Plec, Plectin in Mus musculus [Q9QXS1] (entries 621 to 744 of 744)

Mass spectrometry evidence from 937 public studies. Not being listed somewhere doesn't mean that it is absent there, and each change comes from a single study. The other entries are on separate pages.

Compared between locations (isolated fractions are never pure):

• laser-capture microdissected regions of mouse small intestine; crypt region (Paneth cell-enriched) vs villi: 2.6-fold lower (n=3)
• laser-capture microdissected regions of mouse small intestine; crypt region (Paneth cell-enriched) vs smooth muscle: 3.2-fold lower (n=3)
• Mus musculus; villi vs crypts, both pair-fed: 1.8-fold higher (n=7)
• Mus musculus; kidney vs brain: 2.5-fold lower (n=2)
• Mus musculus; kidney vs brain: 1.8-fold lower (n=2)
• Mus musculus nuclear extract; kidney vs liver, ZT4: 3-fold lower (n=3)
• Mus musculus nuclear extract; kidney vs liver, ZT7: 2.8-fold lower (n=3)
• Mus musculus nuclear extract; kidney vs liver, ZT10: 2.2-fold lower (n=3)
• Mus musculus; abscess vs cortex, 4 days post infection: 9.8-fold higher (n=3)
• Mus musculus; abscess vs cortex, 10 days post infection: 9.9-fold higher (n=2)
• heart tissue of mice; left atrium vs left ventricle: 1.7-fold higher (n=3)
• Mus musculus; liver vs brain: 1.9-fold lower (n=2)
• Mus musculus; liver vs brain: 1.7-fold lower (n=2)
• Mus musculus; lung vs kidney: 470-fold higher (n=3)
• Mus musculus membranes; lung vs liver: 72-fold higher (n=3)
• Mus musculus nuclear extract; lung vs liver, ZT7: 1.8-fold higher (n=3)
• Mus musculus nuclear extract; lung vs liver, ZT10: 4.3-fold higher (n=3)
• Mus musculus; mesangial cells vs endothelial cells: 1.8-fold lower (n=5)
• mouse neural stem cells; nucleus vs cytosol: 1.6-fold lower (n=4)
• Mus musculus; sorted mast cells vs total peritoneal exudate cells: 3.5-fold higher (n=6)
• Mus musculus; preCFU-E vs preMegE, both wild type: 2.2-fold lower (n=3)
• Mus musculus; epithelial cell-enriched fraction vs whole jejunum tissue: 1.7-fold higher (n=9)
• Mus musculus T-cell blasts; TIS vs parental cell lysate: 2-fold higher (n=3)

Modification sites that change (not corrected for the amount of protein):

• S114 phosphorylation (Q9QXS1): ULK1/ULK2 double knockout mouse embryonic fibroblasts; HBSS starvation (1 h) vs fed DMEM, in ULK1-re-expressing cells: 1.6-fold higher (n=5)
• S114 phosphorylation (Q9QXS1): quiescent primary lung fibroblasts from mice, grown to confluence in culture; 32 °C vs 37 °C, both in 350 mOsm/l medium: 1.6-fold higher (n=2)
• S114 phosphorylation (Q9QXS1): mouse NMuMG mammary epithelial cells stably expressing the indicated construct; full-length Fgfr2 overexpression vs GFP: 1.6-fold higher (n=4)
• S114 phosphorylation (Q9QXS1): mouse NMuMG mammary epithelial cells stably expressing the indicated construct; Fgfr2 lacking exon 18 overexpression vs GFP: 3.1-fold higher (n=4)
• S114 phosphorylation (Q9QXS1): mouse NMuMG mammary epithelial cells stably expressing the indicated construct; Fgfr2 lacking exon 18 vs full-length Fgfr2: 2-fold higher (n=4)
• S1443 phosphorylation (Q9QXS1): mouse 3T3-L1 adipocytes differentiated in culture; dexamethasone vs untreated, both insulin-stimulated: 1.5-fold lower (n=4)
• S1443 phosphorylation (Q9QXS1): mouse 3T3-L1 adipocytes differentiated in culture; TNF vs untreated, both insulin-stimulated: 2.4-fold higher (n=4)
• S1443 phosphorylation (Q9QXS1): mouse 3T3-L1 adipocytes differentiated in culture; dexamethasone vs untreated, both unstimulated: 2-fold lower (n=4)
• S1443 phosphorylation (Q9QXS1): mouse Ba/F3 pro-B cells expressing JAK2; EPO vs untreated, wild-type JAK2: 2.4-fold higher (n=4)
• S1443 phosphorylation (Q9QXS1): mouse Ba/F3 pro-B cells expressing JAK2; ruxolitinib and EPO vs EPO alone, wild-type JAK2: 2.1-fold lower (n=4)
• S1443 phosphorylation (Q9QXS1): mouse Ba/F3 pro-B cells expressing JAK2 V617F; Ybx1 shRNA knockdown vs non-targeting shRNA: 1.7-fold lower (n=4)
• S1443 phosphorylation (Q9QXS1): mouse Ba/F3 cells expressing FLT3-ITD with the insertion in the juxtamembrane domain; quizartinib (24 h) vs untreated: 1.8-fold lower (n=4)
• S1443 phosphorylation (Q9QXS1): mouse embryonic stem cells (E14TG2a) differentiated towards epiblast-like cells; 6 h of epiblast-like cell induction vs untreated: 2.6-fold higher (n=4)
• S1443 phosphorylation (Q9QXS1): mouse embryonic stem cells (E14TG2a) differentiated towards epiblast-like cells; 24 h of epiblast-like cell induction vs untreated: 2.6-fold higher (n=4)
• S1443 phosphorylation (Q9QXS1): mouse NIH3T3 cell clones stably expressing human Erk1; day 3 vs day 1 after plating, wild-type Erk1: 3.8-fold lower (n=3)
• S1443 phosphorylation (Q9QXS1): mouse NIH3T3 cell clones stably expressing human Erk1; day 3 vs day 1 after plating, Erk1 R84H: 1.9-fold lower (n=3)
• S1443 phosphorylation (Q9QXS1): mouse NIH3T3 cell clones stably expressing human Erk1; day 3 vs day 1 after plating, Erk1 R84S: 1.8-fold lower (n=3)
• S1443 phosphorylation (Q9QXS1): mouse NMuMG mammary epithelial cells stably expressing the indicated construct; Fgfr2 lacking exon 18 overexpression vs GFP: 1.5-fold higher (n=4)
• S1443 phosphorylation (Q9QXS1): mouse NMuMG mammary epithelial cells stably expressing the indicated construct; Fgfr2 lacking exon 18 vs full-length Fgfr2: 1.6-fold higher (n=4)
• S1454 phosphorylation (Q9QXS1): mouse 3T3-L1 adipocytes differentiated in culture; dexamethasone vs untreated, both unstimulated: 7.1-fold higher (n=4)
• S1562 phosphorylation (Q9QXS1): ULK1/ULK2 double knockout mouse embryonic fibroblasts; human ULK1 re-expression vs vector control, both starved in HBSS: 2.5-fold higher (n=5)
• S1562 phosphorylation (Q9QXS1): muscle bundles of mice; compound 258 (30 min) vs vehicle (30 min): 2.8-fold higher (n=5)
• S1729 phosphorylation (Q9QXS1): mouse 3T3-L1 adipocytes differentiated in culture; TNF vs untreated, both insulin-stimulated: 2.2-fold higher (n=4)
• S1729 phosphorylation (Q9QXS1): quiescent primary lung fibroblasts from mice, grown to confluence in culture; 450 mOsm/l medium vs 350 mOsm/l control, both at 37 °C: 1.7-fold higher (n=2)
• S2369 phosphorylation (Q9QXS1): hippocampus of adult male C57BL/6N mice; pilocarpine-induced status epilepticus vs mock treatment, both 4 h after, diazepam given to both: 1.3-fold higher (n=4)
• S4245 phosphorylation (UID45361): mouse IB10 embryonic stem cells; 0.1 Gy X-rays vs unirradiated, 0.5 h after irradiation: 1.5-fold lower (n=6)
• S4389 phosphorylation (Q9QXS1): mouse 3T3-L1 adipocytes differentiated in culture; LY2090314 (100 nM, 20 min) vs DMSO: 9.8-fold lower (n=4)
• S4389 phosphorylation (Q9QXS1): Erk1-knockout, Erk2-null mouse embryonic stem cells expressing analogue-sensitive Erk2 Q103A and inducible cRAF-ErT2; 4OHT induction of cRAF-ErT2 (2 h) vs non-induced, both with DMSO: 1.5-fold higher (n=3)
• S4389 phosphorylation (Q9QXS1): mouse NIH3T3 cell clones stably expressing human Erk1; day 3 vs day 1 after plating, Erk1 R84S: 2.8-fold higher (n=3)
• S4389 phosphorylation (Q9QXS1): mouse NMuMG mammary epithelial cells stably expressing the indicated construct; Fgfr2 lacking exon 18 overexpression vs GFP: 2.8-fold higher (n=4)
• S4389 phosphorylation (Q9QXS1): mouse NMuMG mammary epithelial cells stably expressing the indicated construct; Fgfr2 lacking exon 18 vs full-length Fgfr2: 1.9-fold higher (n=4)
• S4392 phosphorylation (Q9QXS1): 3T3-L1 adipocytes differentiated in culture from fibroblasts; BCNU and auranofin (2 h) vs untreated, both without insulin: 3.1-fold lower (n=4)
• S4392 phosphorylation (Q9QXS1): mouse Ba/F3 pro-B cells expressing JAK2; JAK2 V617F vs wild-type JAK2, both untreated: 1.8-fold lower (n=4)
• S4392 phosphorylation (Q9QXS1): mouse Ba/F3 pro-B cells expressing JAK2; ruxolitinib and EPO vs EPO alone, wild-type JAK2: 1.9-fold lower (n=4)
• S4393 phosphorylation (Q9QXS1): mouse 3T3-L1 adipocytes differentiated in culture; LY2090314 (100 nM, 20 min) vs DMSO: 1.7-fold higher (n=4)
• S4393 phosphorylation (Q9QXS1): mouse embryonic stem cells (E14TG2a) differentiated towards epiblast-like cells; 72 h of epiblast-like cell induction vs untreated: 4-fold lower (n=4)
• S4393 phosphorylation (Q9QXS1): mouse embryonic stem cells grown in SILAC medium; etoposide (0.5 µM, 4 h) vs untreated: 1.9-fold higher (n=2)
• S4393 phosphorylation (Q9QXS1): liver of mice; long-acting glucagon analogue vs vehicle, chow diet: 1.6-fold higher (n=4)
• S4393 phosphorylation (Q9QXS1): muscle bundles of mice; compound 258 (30 min) vs vehicle (30 min): 1.7-fold higher (n=5)
• S4396 phosphorylation (Q9QXS1): mouse 3T3-L1 adipocytes differentiated in culture; LY2090314 (100 nM, 20 min) vs DMSO: 1.5-fold higher (n=4)
• S4396 phosphorylation (Q9QXS1): mouse Ba/F3 pro-B cells expressing JAK2; ruxolitinib and EPO vs EPO alone, wild-type JAK2: 1.6-fold lower (n=4)
• S4396 phosphorylation (Q9QXS1): mouse embryonic stem cells grown in SILAC medium; etoposide (0.5 µM, 4 h) vs untreated: 1.8-fold higher (n=2)
• S4396 phosphorylation (Q9QXS1): hearts of 15-week-old male FVB mice; ErbB2 knock-in with ERRα knockout vs wild type: 6.3-fold lower (n=5)
• S4396 phosphorylation (Q9QXS1): liver of mice; long-acting glucagon analogue vs vehicle, chow diet: 2.1-fold higher (n=4)
• S4396 phosphorylation (Q9QXS1): mouse NMuMG mammary epithelial cells stably expressing the indicated construct; Fgfr2 lacking exon 18 overexpression vs GFP: 2.6-fold higher (n=4)
• S4396 phosphorylation (Q9QXS1): mouse NMuMG mammary epithelial cells stably expressing the indicated construct; Fgfr2 lacking exon 18 vs full-length Fgfr2: 2.1-fold higher (n=4)
• S4399 phosphorylation (Q9QXS1): quiescent primary lung fibroblasts from mice, grown to confluence in culture; 450 mOsm/l medium vs 350 mOsm/l control, both at 37 °C: 1.5-fold lower (n=2)
• S4413 phosphorylation (Q9QXS1): 3T3-L1 adipocytes differentiated in culture from fibroblasts; BCNU and auranofin (2 h) vs untreated, both stimulated with insulin: 1.6-fold higher (n=4)
• S4413 phosphorylation (Q9QXS1): 3T3-L1 adipocytes differentiated in culture from fibroblasts; insulin stimulation vs no insulin, both untreated: 4-fold higher (n=4)
• S4413 phosphorylation (Q9QXS1): ULK1/ULK2 double knockout mouse embryonic fibroblasts; HBSS starvation (1 h) vs fed DMEM, in ULK1-re-expressing cells: 2.5-fold lower (n=5)
• S4413 phosphorylation (Q9QXS1): Erk1-knockout, Erk2-null mouse embryonic stem cells expressing analogue-sensitive Erk2 Q103A and inducible cRAF-ErT2; 4OHT induction of cRAF-ErT2 (2 h) vs non-induced, both with DMSO: 4.1-fold higher (n=3)
• S4413 phosphorylation (Q9QXS1): Erk1-knockout, Erk2-null mouse embryonic stem cells expressing analogue-sensitive Erk2 Q103A and inducible cRAF-ErT2; 1-NM-PP1 vs DMSO pretreatment, both with 4OHT induction: 2.7-fold lower (n=3)
• S4413 phosphorylation (Q9QXS1): mouse NMuMG mammary epithelial cells stably expressing the indicated construct; Fgfr2 lacking exon 18 vs full-length Fgfr2: quantified only in Fgfr2-dE18 (n=4)
• S4472 phosphorylation (UID116081): mouse IB10 embryonic stem cells; 0.1 Gy X-rays vs unirradiated, 24 h after irradiation: 6.7-fold lower (n=6)
• S4620 phosphorylation (Q9QXS1): 3T3-L1 adipocytes differentiated in culture from fibroblasts; BCNU and auranofin (2 h) vs untreated, both without insulin: 2.4-fold lower (n=4)
• S4620 phosphorylation (Q9QXS1): 3T3-L1 adipocytes differentiated in culture from fibroblasts; BCNU and auranofin (2 h) vs untreated, both stimulated with insulin: 1.8-fold lower (n=4)
• S4620 phosphorylation (Q9QXS1): 3T3-L1 adipocytes differentiated in culture from fibroblasts; insulin stimulation vs no insulin, both untreated: 1.9-fold lower (n=4)
• S4620 phosphorylation (Q9QXS1): mouse 3T3-L1 adipocytes differentiated in culture; LY2090314 (100 nM, 20 min) vs DMSO: 2.7-fold lower (n=4)
• S4620 phosphorylation (Q9QXS1): ULK1/ULK2 double knockout mouse embryonic fibroblasts; HBSS starvation (1 h) vs fed DMEM, in ULK1-re-expressing cells: 4.6-fold higher (n=5)
• S4620 phosphorylation (Q9QXS1): quiescent primary lung fibroblasts from mice, grown to confluence in culture; 32 °C vs 37 °C, both in 350 mOsm/l medium: 2.1-fold higher (n=2)
• S4625 phosphorylation (Q9QXS1): 3T3-L1 adipocytes differentiated in culture from fibroblasts; BCNU and auranofin (2 h) vs untreated, both without insulin: 3.4-fold lower (n=4)
• S4625 phosphorylation (Q9QXS1): mouse 3T3-L1 adipocytes differentiated in culture; LY2090314 (100 nM, 20 min) vs DMSO: quantified only in DMSO control (n=4)
• S4625 phosphorylation (Q9QXS1): ULK1/ULK2 double knockout mouse embryonic fibroblasts; HBSS starvation (1 h) vs fed DMEM, in ULK1-re-expressing cells: 3.6-fold higher (n=5)
• S4625 phosphorylation (Q9QXS1): hearts of 15-week-old male FVB mice; ErbB2 knock-in with ERRα knockout vs wild type: 1.9-fold lower (n=5)
• S4625 phosphorylation (Q9QXS1): quiescent primary lung fibroblasts from mice, grown to confluence in culture; 32 °C vs 37 °C, both in 350 mOsm/l medium: 1.7-fold higher (n=2)
• S4625 phosphorylation (Q9QXS1): mouse NMuMG mammary epithelial cells stably expressing the indicated construct; Fgfr2 lacking exon 18 vs full-length Fgfr2: 17-fold lower (n=4)
• S4627 phosphorylation (Q9QXS1): ULK1/ULK2 double knockout mouse embryonic fibroblasts; HBSS starvation (1 h) vs fed DMEM, in ULK1-re-expressing cells: 4.6-fold higher (n=5)
• S4629 phosphorylation (Q9QXS1): mouse 3T3-L1 adipocytes differentiated in culture; LY2090314 (100 nM, 20 min) vs DMSO: quantified only in DMSO control (n=4)
• S4629 phosphorylation (Q9QXS1): mouse 3T3-L1 adipocytes differentiated in culture; insulin (100 nM, 10 min) vs no insulin, in MPQ-treated cells: 8.6-fold lower (n=4)
• S4629 phosphorylation (Q9QXS1): mouse Ba/F3 pro-B cells expressing JAK2; JAK2 V617F vs wild-type JAK2, both untreated: 2-fold lower (n=4)
• S4629 phosphorylation (Q9QXS1): mouse Ba/F3 pro-B cells expressing JAK2; ruxolitinib and EPO vs EPO alone, wild-type JAK2: 2.2-fold higher (n=4)
• S4629 phosphorylation (Q9QXS1): ULK1/ULK2 double knockout mouse embryonic fibroblasts; HBSS starvation (1 h) vs fed DMEM, in ULK1-re-expressing cells: 1.7-fold higher (n=5)
• S4629 phosphorylation (Q9QXS1): mouse NMuMG mammary epithelial cells stably expressing the indicated construct; Fgfr2 lacking exon 18 overexpression vs GFP: 7-fold higher (n=4)
• S4633 phosphorylation (Q9QXS1): mouse 3T3-L1 adipocytes differentiated in culture; LY2090314 (100 nM, 20 min) vs DMSO: quantified only in DMSO control (n=4)
• S4633 phosphorylation (Q9QXS1): mouse 3T3-L1 adipocytes differentiated in culture; insulin (100 nM, 10 min) vs no insulin, in dexamethasone-treated cells: 2.9-fold lower (n=4)
• S4633 phosphorylation (Q9QXS1): mouse 3T3-L1 adipocytes differentiated in culture; insulin (100 nM, 10 min) vs no insulin, in TNF-treated cells: 4-fold lower (n=4)
• S4633 phosphorylation (Q9QXS1): ULK1/ULK2 double knockout mouse embryonic fibroblasts; HBSS starvation (1 h) vs fed DMEM, in ULK1-re-expressing cells: 1.7-fold higher (n=5)
• S4633 phosphorylation (Q9QXS1): quiescent primary lung fibroblasts from mice, grown to confluence in culture; 32 °C vs 37 °C, both in 350 mOsm/l medium: 1.5-fold lower (n=2)
• S4633 phosphorylation (Q9QXS1): mouse NMuMG mammary epithelial cells stably expressing the indicated construct; Fgfr2 lacking exon 18 vs full-length Fgfr2: quantified only in Fgfr2-dE18 (n=4)
• S728 phosphorylation (Q9QXS1): mouse 3T3-L1 adipocytes differentiated in culture; dexamethasone vs untreated, both insulin-stimulated: 1.7-fold lower (n=4)
• S728 phosphorylation (Q9QXS1): mouse 3T3-L1 adipocytes differentiated in culture; dexamethasone vs untreated, both unstimulated: 1.6-fold lower (n=4)
• S728 phosphorylation (Q9QXS1): mouse NMuMG mammary epithelial cells stably expressing the indicated construct; Fgfr2 lacking exon 18 overexpression vs GFP: 1.6-fold higher (n=4)
• T4037 phosphorylation (Q9QXS1): mouse 3T3-L1 adipocytes differentiated in culture; LY2090314 (100 nM, 20 min) vs DMSO: 2.3-fold higher (n=4)
• T4037 phosphorylation (Q9QXS1): mouse 3T3-L1 adipocytes differentiated in culture; insulin (100 nM, 10 min) vs no insulin, in dexamethasone-treated cells: 2-fold lower (n=4)
• T4037 phosphorylation (Q9QXS1): mouse 3T3-L1 adipocytes differentiated in culture; dexamethasone vs untreated, both insulin-stimulated: 1.8-fold lower (n=4)
• T4037 phosphorylation (Q9QXS1): mouse Ba/F3 cells expressing FLT3-ITD with the insertion in the juxtamembrane domain; quizartinib (24 h) vs untreated: 2.6-fold higher (n=4)
• T4037 phosphorylation (Q9QXS1): immortalised PER2::LUC mouse embryonic fibroblasts; 9 µM SP600125 (24 h) vs vehicle: 2.1-fold lower (n=4)
• T4037 phosphorylation (Q9QXS1): hearts of 15-week-old male FVB mice; ErbB2 knock-in with ERRα knockout vs wild type: quantified only in KI:KO (n=5)
• T4037 phosphorylation (Q9QXS1): mouse NIH3T3 cell clones stably expressing human Erk1; BVD-523 vs no inhibitor, Erk1 R84S, day 3: 2.3-fold lower (n=3)
• T4037 phosphorylation (Q9QXS1): mouse NMuMG mammary epithelial cells stably expressing the indicated construct; Fgfr2 lacking exon 18 overexpression vs GFP: 2.8-fold higher (n=4)
• T4037 phosphorylation (Q9QXS1): mouse NMuMG mammary epithelial cells stably expressing the indicated construct; Fgfr2 lacking exon 18 vs full-length Fgfr2: 1.7-fold higher (n=4)
• T4630 phosphorylation (Q9QXS1): mouse Ba/F3 pro-B cells expressing JAK2; ruxolitinib and EPO vs EPO alone, wild-type JAK2: 1.9-fold higher (n=4)
• T4635 phosphorylation (Q9QXS1): mouse 3T3-L1 adipocytes differentiated in culture; insulin (100 nM, 10 min) vs no insulin, in dexamethasone-treated cells: 4.5-fold lower (n=4)
• Y3369 phosphotyrosine (Q9QXS1): mouse NMuMG mammary epithelial cells stably expressing the indicated construct; Fgfr2 lacking exon 18 vs full-length Fgfr2: 1.6-fold higher (n=3)
• Y3784 phosphorylation (Q9QXS1): hippocampus of adult male C57BL/6N mice; pilocarpine-induced status epilepticus vs mock treatment, both 4 h after, diazepam given to both: 1.4-fold higher (n=4)
• Y4162 phosphotyrosine (Q9QXS1): mouse NMuMG mammary epithelial cells stably expressing the indicated construct; Fgfr2 lacking exon 18 vs full-length Fgfr2: 2.9-fold higher (n=3)
• Y4524 phosphotyrosine (Q9QXS1): mouse NMuMG mammary epithelial cells stably expressing the indicated construct; Fgfr2 lacking exon 18 vs full-length Fgfr2: 2-fold higher (n=3)
• Y4618 phosphorylation (Q9QXS1): mouse 3T3-L1 adipocytes differentiated in culture; insulin (100 nM, 10 min) vs no insulin, in control cells: 6-fold higher (n=6)
• Y4618 phosphorylation (Q9QXS1): mouse 3T3-L1 adipocytes differentiated in culture; insulin (100 nM, 10 min) vs no insulin, in antimycin A-treated cells: 11-fold higher (n=4)
• Y4618 phosphotyrosine (Q9QXS1): mouse NMuMG mammary epithelial cells stably expressing the indicated construct; Fgfr2 lacking exon 18 vs full-length Fgfr2: 2.4-fold higher (n=3)
• Y4622 phosphotyrosine (Q9QXS1): mouse NMuMG mammary epithelial cells stably expressing the indicated construct; Fgfr2 lacking exon 18 vs full-length Fgfr2: 2.1-fold higher (n=3)